**LPC 20:0_0:0**

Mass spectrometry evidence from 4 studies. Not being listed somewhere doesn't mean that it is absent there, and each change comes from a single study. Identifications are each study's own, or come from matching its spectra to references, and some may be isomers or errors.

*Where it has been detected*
blood plasma (Homo sapiens): 2 studies
blood serum (Mus musculus): 1 study
blood plasma (Mus musculus): 1 study